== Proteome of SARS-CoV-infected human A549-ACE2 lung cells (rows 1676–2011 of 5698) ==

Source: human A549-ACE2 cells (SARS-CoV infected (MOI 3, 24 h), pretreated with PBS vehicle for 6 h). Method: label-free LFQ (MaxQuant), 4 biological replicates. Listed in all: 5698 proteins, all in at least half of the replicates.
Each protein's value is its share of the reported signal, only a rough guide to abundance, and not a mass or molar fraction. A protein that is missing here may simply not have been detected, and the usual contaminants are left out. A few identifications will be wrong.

rank	gene	protein	amount (ppm)	found in
1676	OXA1L	Mitochondrial inner membrane protein OXA1L	94	4/4
1677	ENY2	Transcription and mRNA export factor ENY2	94	4/4
1678	AAGAB	Alpha- and gamma-adaptin-binding protein p34	94	4/4
1679	COASY	Bifunctional coenzyme A synthase	94	4/4
1680	HDAC2	Histone deacetylase 2	94	4/4
1681	TOR1AIP1	Torsin-1A-interacting protein 1	94	4/4
1682	PICALM	Phosphatidylinositol-binding clathrin assembly protein	94	4/4
1683	FLCN	Folliculin	94	4/4
1684	ADISSP	Adipose-secreted signaling protein	94	4/4
1685	ESYT2	Extended synaptotagmin-2	94	4/4
1686	MCU	Calcium uniporter protein, mitochondrial	94	4/4
1687	OCIAD1	OCIA domain-containing protein 1	94	4/4
1688	BAIAP2L1	BAR/IMD domain-containing adapter protein 2-like 1	93	4/4
1689	SRP68	Signal recognition particle subunit SRP68	93	4/4
1690	BLMH	Bleomycin hydrolase	93	4/4
1691	UFD1	Ubiquitin recognition factor in ER-associated degradation protein 1	93	4/4
1692	STAU1	Double-stranded RNA-binding protein Staufen homolog 1	93	4/4
1693	TSPAN14	Tetraspanin-14	93	4/4
1694	PGM3	Phosphoacetylglucosamine mutase	93	4/4
1695	PIP4K2C	Phosphatidylinositol 5-phosphate 4-kinase type-2 gamma	93	4/4
1696	MYLK	Myosin light chain kinase, smooth muscle	93	4/4
1697	SCAMP1	Secretory carrier-associated membrane protein 1	93	4/4
1698	SLTM	SAFB-like transcription modulator	93	4/4
1699	PUM3	Pumilio homolog 3	93	4/4
1700	SAMM50	Sorting and assembly machinery component 50 homolog	93	4/4
1701	COA6	Cytochrome c oxidase assembly factor 6 homolog	93	4/4
1702	EPHA2	Ephrin type-A receptor 2	93	4/4
1703	PTPN11	Tyrosine-protein phosphatase non-receptor type 11	93	4/4
1704	GRWD1	Glutamate-rich WD repeat-containing protein 1	92	4/4
1705	MYO5A	Unconventional myosin-Va	92	4/4
1706	INA	Alpha-internexin	92	4/4
1707	CLN6	Ceroid-lipofuscinosis neuronal protein 6	92	4/4
1708	SEPHS1	Selenide, water dikinase 1	91	4/4
1709	CIAO2B	Cytosolic iron-sulfur assembly component 2B	91	4/4
1710	NUCKS1	Nuclear ubiquitous casein and cyclin-dependent kinase substrate 1	91	4/4
1711	LITAF	Lipopolysaccharide-induced tumor necrosis factor-alpha factor	91	4/4
1712	ILK	Scaffold protein ILK	91	4/4
1713	DSP	Desmoplakin	91	4/4
1714	BIN1	Myc box-dependent-interacting protein 1	91	4/4
1715	NDUFA4	Cytochrome c oxidase subunit NDUFA4	91	4/4
1716	CLPP	ATP-dependent Clp protease proteolytic subunit, mitochondrial	91	4/4
1717	WBP2	WW domain-binding protein 2	91	4/4
1718	CFL2	Cofilin-2	91	4/4
1719	QDPR	Dihydropteridine reductase	91	4/4
1720	ABHD10	Palmitoyl-protein thioesterase ABHD10, mitochondrial	91	4/4
1721	TBCD	Tubulin-specific chaperone D	91	4/4
1722	UNC45A	Protein unc-45 homolog A	91	4/4
1723	UBXN1	UBX domain-containing protein 1	91	4/4
1724	MRPL46	Large ribosomal subunit protein mL46	91	4/4
1725	CLTB	Clathrin light chain B	90	4/4
1726	RPS6KA3	Ribosomal protein S6 kinase alpha-3	90	4/4
1727	SNX2	Sorting nexin-2	90	4/4
1728	DERL1	Derlin-1	90	4/4
1729	ATP5MF	ATP synthase F(0) complex subunit f, mitochondrial	90	4/4
1730	PREP	Prolyl endopeptidase	90	4/4
1731	NSDHL	Sterol-4-alpha-carboxylate 3-dehydrogenase, decarboxylating	90	4/4
1732	MYCBP	c-Myc-binding protein	90	4/4
1733	LAMTOR3	Ragulator complex protein LAMTOR3	90	4/4
1734	CAV2	Caveolin-2	90	4/4
1735	MT-CO3	Cytochrome c oxidase subunit 3	89	4/4
1736	CYP4F11	Cytochrome P450 4F11	89	4/4
1737	VPS28	Vacuolar protein sorting-associated protein 28 homolog	89	4/4
1738	TNPO3	Transportin-3	89	4/4
1739	UBQLN2	Ubiquilin-2	89	4/4
1740	YARS2	Tyrosine--tRNA ligase, mitochondrial	89	4/4
1741	USP7	Ubiquitin carboxyl-terminal hydrolase 7	89	4/4
1742	PRRC2C	Protein PRRC2C	89	4/4
1743	FLII	Protein flightless-1 homolog	89	4/4
1744	ENAH	Protein enabled homolog	89	4/4
1745	PMPCA	Mitochondrial-processing peptidase subunit alpha	89	4/4
1746	UQCRB	Cytochrome b-c1 complex subunit 7	89	4/4
1747	XPO7	Exportin-7	89	4/4
1748	MRPL53	Large ribosomal subunit protein mL53	89	4/4
1749	HSDL2	Hydroxysteroid dehydrogenase-like protein 2	88	4/4
1750	TIMM44	Mitochondrial import inner membrane translocase subunit TIM44	88	4/4
1751	EPS8L2	Epidermal growth factor receptor kinase substrate 8-like protein 2	88	4/4
1752	RAE1	mRNA export factor RAE1	88	4/4
1753	SCRIB	Protein scribble homolog	88	4/4
1754	GSN	Gelsolin	88	4/4
1755	NUDCD2	NudC domain-containing protein 2	88	4/4
1756	TAX1BP1	Tax1-binding protein 1	88	4/4
1757	PRKACA	cAMP-dependent protein kinase catalytic subunit alpha	88	4/4
1758	SLC29A1	Equilibrative nucleoside transporter 1	88	4/4
1759	RCC2	Protein RCC2	88	4/4
1760	SF3B6	Splicing factor 3B subunit 6	88	4/4
1761	TFPI2	Tissue factor pathway inhibitor 2	88	4/4
1762	ITGAV	Integrin alpha-V	88	4/4
1763	CTSL	Procathepsin L	88	4/4
1764	MRPL39	Large ribosomal subunit protein mL39	88	4/4
1765	EIF4E2	Eukaryotic translation initiation factor 4E type 2	88	4/4
1766	NFKB2	Nuclear factor NF-kappa-B p100 subunit	87	4/4
1767	NCAPD2	Condensin complex subunit 1	87	4/4
1768	BAX	Apoptosis regulator BAX	87	4/4
1769	ADI1	Acireductone dioxygenase	87	4/4
1770	ARF5	ADP-ribosylation factor 5	87	4/4
1771	SLK	STE20-like serine/threonine-protein kinase	87	4/4
1772	METTL1	tRNA (guanine-N(7)-)-methyltransferase	87	4/4
1773	PPID	Peptidyl-prolyl cis-trans isomerase D	87	4/4
1774	HAGH	Hydroxyacylglutathione hydrolase, mitochondrial	87	4/4
1775	RACGAP1	Rac GTPase-activating protein 1	86	4/4
1776	WDR55	WD repeat-containing protein 55	86	4/4
1777	RFTN1	Raftlin	86	3/4
1778	SDC1	Syndecan-1	86	4/4
1779	SNAP29	Synaptosomal-associated protein 29	86	4/4
1780	TES	Testin	86	4/4
1781	NRDC	Nardilysin	86	4/4
1782	UBE2O	(E3-independent) E2 ubiquitin-conjugating enzyme	86	4/4
1783	UFC1	Ubiquitin-fold modifier-conjugating enzyme 1	86	4/4
1784	PSME4	Proteasome activator complex subunit 4	85	4/4
1785	WDHD1	WD repeat and HMG-box DNA-binding protein 1	85	4/4
1786	UPF1	Regulator of nonsense transcripts 1	85	4/4
1787	ZMPSTE24	CAAX prenyl protease 1 homolog	85	4/4
1788	EIF4A2	Eukaryotic initiation factor 4A-II	85	4/4
1789	RNPS1	RNA-binding protein with serine-rich domain 1	85	4/4
1790	CBX1	Chromobox protein homolog 1	85	4/4
1791	RBM12	RNA-binding protein 12	85	4/4
1792	CHMP1B	Charged multivesicular body protein 1b	85	4/4
1793	IL6ST	Interleukin-6 receptor subunit beta	85	4/4
1794	TACC2	Transforming acidic coiled-coil-containing protein 2	85	4/4
1795	SMARCA5	SWI/SNF-related matrix-associated actin-dependent regulator of chromatin subfamily A member 5	85	4/4
1796	STX5	Syntaxin-5	85	4/4
1797	TMEM11	Transmembrane protein 11, mitochondrial	85	4/4
1798	EGLN1	Egl nine homolog 1	84	4/4
1799	ARPC1A	Actin-related protein 2/3 complex subunit 1A	84	4/4
1800	RAB8A	Ras-related protein Rab-8A	84	4/4
1801	COPS6	COP9 signalosome complex subunit 6	84	4/4
1802	CHCHD2/CHCHD2P9	Coiled-coil-helix-coiled-coil-helix domain-containing protein 2	84	4/4
1803	UROD	Uroporphyrinogen decarboxylase	84	4/4
1804	CNN2	Calponin-2	84	4/4
1805	TSPAN6	Tetraspanin-6	84	4/4
1806	MRPL4	Large ribosomal subunit protein uL4m	84	4/4
1807	NCBP1	Nuclear cap-binding protein subunit 1	84	4/4
1808	GOLGA4	Golgin subfamily A member 4	84	4/4
1809	SUCLA2	Succinate--CoA ligase [ADP-forming] subunit beta, mitochondrial	84	4/4
1810	CDC5L	Cell division cycle 5-like protein	84	4/4
1811	PITPNB	Phosphatidylinositol transfer protein beta isoform	84	4/4
1812	TNFAIP2	Tumor necrosis factor alpha-induced protein 2	84	4/4
1813	ABI1	Abl interactor 1	84	4/4
1814	POLR1G	DNA-directed RNA polymerase I subunit RPA34	84	4/4
1815	NUP214	Nuclear pore complex protein Nup214	84	4/4
1816	FKBP10	Peptidyl-prolyl cis-trans isomerase FKBP10	84	4/4
1817	PTPA	Serine/threonine-protein phosphatase 2A activator	84	4/4
1818	RTF2	Replication termination factor 2	84	4/4
1819	SLC12A2	Solute carrier family 12 member 2	83	4/4
1820	HCCS	Holocytochrome c-type synthase	83	4/4
1821	DYNLT3	Dynein light chain Tctex-type 3	83	4/4
1822	ARL1	ADP-ribosylation factor-like protein 1	83	4/4
1823	LSG1	Large subunit GTPase 1 homolog	83	4/4
1824	P4HA1	Prolyl 4-hydroxylase subunit alpha-1	83	4/4
1825	PI4K2A	Phosphatidylinositol 4-kinase type 2-alpha	83	4/4
1826	AP3D1	AP-3 complex subunit delta-1	83	4/4
1827	CPT1A	Carnitine O-palmitoyltransferase 1, liver isoform	83	4/4
1828	CNN3	Calponin-3	83	4/4
1829	RPF2	Ribosome production factor 2 homolog	83	4/4
1830	DCBLD2	Discoidin, CUB and LCCL domain-containing protein 2	83	4/4
1831	LSM4	U6 snRNA-associated Sm-like protein LSm4	83	4/4
1832	LARP4	La-related protein 4	83	4/4
1833	THOP1	Thimet oligopeptidase	82	4/4
1834	SMARCC2	SWI/SNF complex subunit SMARCC2	82	4/4
1835	IRAK2	Interleukin-1 receptor-associated kinase-like 2	82	4/4
1836	UBA6	Ubiquitin-like modifier-activating enzyme 6	82	4/4
1837	ATP6V0D1	V-type proton ATPase subunit d 1	82	4/4
1838	PDCD11	Protein RRP5 homolog	82	4/4
1839	ATAD3A/ATAD3B	ATPase family AAA domain-containing protein 3A	82	4/4
1840	MRPL37	Large ribosomal subunit protein mL37	82	4/4
1841	FAM162A	Protein FAM162A	82	4/4
1842	BZW2	eIF5-mimic protein 1	82	4/4
1843	CAPN7	Calpain-7	82	4/4
1844	MAP7	Ensconsin	82	4/4
1845	AGK	Acylglycerol kinase, mitochondrial	82	4/4
1846	ROCK2	Rho-associated protein kinase 2	82	4/4
1847	RDH11	Retinol dehydrogenase 11	81	4/4
1848	CRIP2	Cysteine-rich protein 2	81	4/4
1849	TJP2	Tight junction protein 2	81	3/4
1850	SBDS	Ribosome maturation protein SBDS	81	4/4
1851	CAMK2D	Calcium/calmodulin-dependent protein kinase type II subunit delta	81	4/4
1852	SMC3	Structural maintenance of chromosomes protein 3	81	4/4
1853	AK3	GTP:AMP phosphotransferase AK3, mitochondrial	81	4/4
1854	RNF213	E3 ubiquitin-protein ligase RNF213	81	4/4
1855	PWP1	Periodic tryptophan protein 1 homolog	81	4/4
1856	UCHL5	Ubiquitin carboxyl-terminal hydrolase isozyme L5	81	4/4
1857	PTGES	Prostaglandin E synthase	81	4/4
1858	PFKFB3	6-phosphofructo-2-kinase/fructose-2,6-bisphosphatase 3	81	4/4
1859	FN1	Fibronectin	81	4/4
1860	OSBP	Oxysterol-binding protein 1	81	4/4
1861	ARHGEF16	Rho guanine nucleotide exchange factor 16	81	4/4
1862	JAGN1	Protein jagunal homolog 1	80	4/4
1863	SERPINE1	Plasminogen activator inhibitor 1	80	4/4
1864	MACROH2A2	Core histone macro-H2A.2	80	4/4
1865	PALLD	Palladin	80	4/4
1866	KIF23	Kinesin-like protein KIF23	80	4/4
1867	BRD4	Bromodomain-containing protein 4	80	4/4
1868	GALM	Galactose mutarotase	80	4/4
1869	NUP43	Nucleoporin Nup43	80	4/4
1870	MRPS16	Small ribosomal subunit protein bS16m	80	4/4
1871	CLIP1	CAP-Gly domain-containing linker protein 1	80	4/4
1872	RAD50	DNA repair protein RAD50	80	4/4
1873	WASHC2C	WASH complex subunit 2C	80	4/4
1874	GCC2	GRIP and coiled-coil domain-containing protein 2	80	4/4
1875	UFM1	Ubiquitin-fold modifier 1	80	4/4
1876	PABPN1	Polyadenylate-binding protein 2	80	4/4
1877	CA8	Carbonic anhydrase-related protein	80	4/4
1878	SON	Protein SON	80	4/4
1879	SUPT5H	Transcription elongation factor SPT5	79	4/4
1880	SH3KBP1	SH3 domain-containing kinase-binding protein 1	79	4/4
1881	ME2	NAD-dependent malic enzyme, mitochondrial	79	4/4
1882	MTX2	Metaxin-2	79	4/4
1883	GABARAPL2	Gamma-aminobutyric acid receptor-associated protein-like 2	79	4/4
1884	NDUFA6	NADH dehydrogenase [ubiquinone] 1 alpha subcomplex subunit 6	79	4/4
1885	C8orf33	UPF0488 protein C8orf33	79	4/4
1886	NOMO2/NOMO3	BOS complex subunit NOMO2	79	4/4
1887	SORD	Sorbitol dehydrogenase	79	4/4
1888	SQLE	Squalene monooxygenase	79	4/4
1889	NOP53	Ribosome biogenesis protein NOP53	79	4/4
1890	MTUS1	Microtubule-associated tumor suppressor 1	79	4/4
1891	SPCS1	Signal peptidase complex subunit 1	79	4/4
1892	NDUFA12	NADH dehydrogenase [ubiquinone] 1 alpha subcomplex subunit 12	79	4/4
1893	SHTN1	Shootin-1	79	4/4
1894	ARHGEF1	Rho guanine nucleotide exchange factor 1	79	4/4
1895	HDDC2	5'-deoxynucleotidase HDDC2	79	4/4
1896	PPP4C	Serine/threonine-protein phosphatase 4 catalytic subunit	79	4/4
1897	CAP2	Adenylyl cyclase-associated protein 2	78	4/4
1898	LDLR	Low-density lipoprotein receptor	78	4/4
1899	SRPRB	Signal recognition particle receptor subunit beta	78	4/4
1900	LAMB1	Laminin subunit beta-1	78	4/4
1901	PAPSS2	Bifunctional 3'-phosphoadenosine 5'-phosphosulfate synthase 2	78	4/4
1902	RPRD1B	Regulation of nuclear pre-mRNA domain-containing protein 1B	78	4/4
1903	NOP16	Nucleolar protein 16	78	4/4
1904	CYP24A1	1,25-dihydroxyvitamin D(3) 24-hydroxylase, mitochondrial	78	4/4
1905	COMMD8	COMM domain-containing protein 8	78	4/4
1906	HGH1	Protein HGH1 homolog	78	4/4
1907	TMEM41B	Transmembrane protein 41B	78	4/4
1908	SEC16A	Protein transport protein Sec16A	78	4/4
1909	SNAPIN	SNARE-associated protein Snapin	78	4/4
1910	PVR	Poliovirus receptor	78	4/4
1911	GIT1	ARF GTPase-activating protein GIT1	78	4/4
1912	RLIG1	RNA ligase 1	78	4/4
1913	DHCR7	7-dehydrocholesterol reductase	78	4/4
1914	MAGED2	Melanoma-associated antigen D2	78	4/4
1915	NUP155	Nuclear pore complex protein Nup155	78	4/4
1916	GDI1	Rab GDP dissociation inhibitor alpha	78	4/4
1917	GOLGA3	Golgin subfamily A member 3	78	4/4
1918	NOP9	Nucleolar protein 9	78	4/4
1919	PRPF6	Pre-mRNA-processing factor 6	77	4/4
1920	NPC2	NPC intracellular cholesterol transporter 2	77	4/4
1921	TGFBI	Transforming growth factor-beta-induced protein ig-h3	77	4/4
1922	LTBR	Tumor necrosis factor receptor superfamily member 3	77	4/4
1923	NUDCD1	NudC domain-containing protein 1	77	4/4
1924	PRKCI	Protein kinase C iota type	77	4/4
1925	ZC3H15	Zinc finger CCCH domain-containing protein 15	77	4/4
1926	SCARB1	Scavenger receptor class B member 1	77	4/4
1927	PDS5B	Sister chromatid cohesion protein PDS5 homolog B	77	4/4
1928	SLC39A14	Metal cation symporter ZIP14	77	4/4
1929	AKT1S1	Proline-rich AKT1 substrate 1	77	4/4
1930	TTC1	Tetratricopeptide repeat protein 1	77	4/4
1931	CAT	Catalase	77	4/4
1932	WDR5	WD repeat-containing protein 5	77	4/4
1933	POLR2B	DNA-directed RNA polymerase II subunit RPB2	77	4/4
1934	SH3BGRL	Adapter SH3BGRL	77	4/4
1935	TMED4	Transmembrane emp24 domain-containing protein 4	76	4/4
1936	FN3KRP	Ketosamine-3-kinase	76	4/4
1937	NT5C	5'(3')-deoxyribonucleotidase, cytosolic type	76	4/4
1938	GALE	UDP-glucose 4-epimerase	76	4/4
1939	RO60	RNA-binding protein RO60	76	4/4
1940	PPP6R3	Serine/threonine-protein phosphatase 6 regulatory subunit 3	76	4/4
1941	GBF1	Golgi-specific brefeldin A-resistance guanine nucleotide exchange factor 1	76	4/4
1942	CYB5R4	Cytochrome b5 reductase 4	76	3/4
1943	CPSF7	Cleavage and polyadenylation specificity factor subunit 7	76	4/4
1944	MRPL13	Large ribosomal subunit protein uL13m	76	4/4
1945	GPS1	COP9 signalosome complex subunit 1	76	4/4
1946	POLR2E	DNA-directed RNA polymerases I, II, and III subunit RPABC1	76	4/4
1947	TXLNA	Alpha-taxilin	76	4/4
1948	APLP2	Amyloid beta precursor like protein 2	76	4/4
1949	HPGD	15-hydroxyprostaglandin dehydrogenase [NAD(+)]	75	4/4
1950	IMPA1	Inositol monophosphatase 1	75	4/4
1951	HEBP1	Heme-binding protein 1	75	4/4
1952	TUBG1/TUBG2	Tubulin gamma-1 chain	75	4/4
1953	RAB18	Ras-related protein Rab-18	75	4/4
1954	KGD4	Alpha-ketoglutarate dehydrogenase component 4	75	4/4
1955	GGH	Gamma-glutamyl hydrolase	75	4/4
1956	SKIC8	Superkiller complex protein 8	75	4/4
1957	EMC1	ER membrane protein complex subunit 1	75	4/4
1958	MCCC2	Methylcrotonoyl-CoA carboxylase beta chain, mitochondrial	75	4/4
1959	CTBP1	C-terminal-binding protein 1	75	4/4
1960	LSM12	Protein LSM12	75	4/4
1961	ECPAS	Proteasome adapter and scaffold protein ECM29	75	4/4
1962	STUB1	E3 ubiquitin-protein ligase CHIP	75	4/4
1963	CELF1	CUGBP Elav-like family member 1	74	4/4
1964	PNO1	RNA-binding protein PNO1	74	4/4
1965	PTK2	Focal adhesion kinase 1	74	4/4
1966	DERL2	Derlin-2	74	4/4
1967	EDC4	Enhancer of mRNA-decapping protein 4	74	4/4
1968	SCCPDH	Saccharopine dehydrogenase-like oxidoreductase	74	4/4
1969	FADS1	Acyl-CoA (8-3)-desaturase	74	4/4
1970	RELA	Transcription factor p65	74	4/4
1971	VAMP3	Vesicle-associated membrane protein 3	74	4/4
1972	PRPF4	U4/U6 small nuclear ribonucleoprotein Prp4	74	4/4
1973	NT5DC1	5'-nucleotidase domain-containing protein 1	74	4/4
1974	CD9	CD9 antigen	74	4/4
1975	SNW1	SNW domain-containing protein 1	74	4/4
1976	NUMB	Protein numb homolog	74	4/4
1977	CTTNBP2NL	CTTNBP2 N-terminal-like protein	74	4/4
1978	EEF1E1	Eukaryotic translation elongation factor 1 epsilon-1	74	4/4
1979	NUCB2	Nucleobindin-2	74	4/4
1980	PMVK	Phosphomevalonate kinase	74	4/4
1981	IREB2	Iron-responsive element-binding protein 2	74	4/4
1982	HSD17B11	Estradiol 17-beta-dehydrogenase 11	74	4/4
1983	SMAD3	Mothers against decapentaplegic homolog 3	74	4/4
1984	LAS1L	Ribosomal biogenesis protein LAS1L	74	4/4
1985	TBC1D15	TBC1 domain family member 15	73	4/4
1986	MRPL19	Large ribosomal subunit protein bL19m	73	4/4
1987	MICA	MHC class I polypeptide-related sequence A	73	4/4
1988	ORMDL2	ORM1-like protein 2	73	4/4
1989	HSPB8	Heat shock protein beta-8	73	4/4
1990	VPS4B	Vacuolar protein sorting-associated protein 4B	73	4/4
1991	ALDH16A1	Aldehyde dehydrogenase family 16 member A1	73	4/4
1992	MRPL15	Large ribosomal subunit protein uL15m	73	4/4
1993	ILKAP	Integrin-linked kinase-associated serine/threonine phosphatase 2C	73	4/4
1994	CLPX	ATP-dependent clpX-like chaperone, mitochondrial	73	4/4
1995	COPS4	COP9 signalosome complex subunit 4	73	4/4
1996	PERP	p53 apoptosis effector related to PMP-22	73	4/4
1997	WDR75	WD repeat-containing protein 75	73	4/4
1998	CD2AP	CD2-associated protein	73	4/4
1999	CRKL	Crk-like protein	73	4/4
2000	LAMA5	Laminin subunit alpha-5	73	4/4
2001	ATAD1	Outer mitochondrial transmembrane helix translocase	73	4/4
2002	PHKB	Phosphorylase b kinase regulatory subunit beta	73	4/4
2003	SPCS3	Signal peptidase complex subunit 3	73	4/4
2004	B3GAT3	Galactosylgalactosylxylosylprotein 3-beta-glucuronosyltransferase 3	73	4/4
2005	KRT19	Keratin, type I cytoskeletal 19	73	4/4
2006	BRK1	Protein BRICK1	73	4/4
2007	EIF2B2	Translation initiation factor eIF2B subunit beta	73	4/4
2008	EMC7	Endoplasmic reticulum membrane protein complex subunit 7	73	4/4
2009	DENR	Density-regulated protein	72	4/4
2010	UBE2V2	Ubiquitin-conjugating enzyme E2 variant 2	72	4/4
2011	DAG1	Dystroglycan 1	72	4/4